# Cricetulus griseus ER membrane protein complex subunit 4 (Emc4)

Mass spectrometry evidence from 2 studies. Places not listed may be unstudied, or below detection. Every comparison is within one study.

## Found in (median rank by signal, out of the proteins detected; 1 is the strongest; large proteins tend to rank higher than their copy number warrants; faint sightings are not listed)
* CHO-K1GS cells — rank 2200 of 4700 (1 study)
* CHO-K1 cells — rank 2500 of 5500 (1 study)

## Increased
* Chinese hamster ovary CHO-K1 cells; ArtB subunit (7.25 µg/ml, 4 h) vs buffer: 1.6-fold (n=4)